== PC 46:12 ==

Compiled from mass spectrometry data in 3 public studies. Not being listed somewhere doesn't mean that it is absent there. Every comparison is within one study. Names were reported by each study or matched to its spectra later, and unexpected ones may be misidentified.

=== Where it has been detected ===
• basal ganglia (Mus musculus)  2 studies
• cerebellum (Mus musculus)  2 studies
• cerebral cortex (Mus musculus)  2 studies
• hippocampus (Mus musculus)  2 studies
• hypothalamus (Mus musculus)  2 studies
• medulla (Mus musculus)  2 studies
• midbrain (Mus musculus)  2 studies
• olfactory bulb (Mus musculus)  2 studies
• pons (Mus musculus)  2 studies
• thalamus (Mus musculus)  2 studies
• eye (Mus musculus)  1 study

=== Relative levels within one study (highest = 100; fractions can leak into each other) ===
• Mus musculus: cerebellum 100, medulla 44, pons 42, olfactory bulb 37, down to basal ganglia 7

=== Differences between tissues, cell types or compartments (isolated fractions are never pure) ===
• brain regions of 92-week-old wild-type C57BL/6N mice; cerebellum vs cerebral cortex: 4.7-fold higher (n=16)
• brain regions of 92-week-old wild-type C57BL/6N mice; olfactory bulb vs cerebral cortex: 2.1-fold higher (n=15)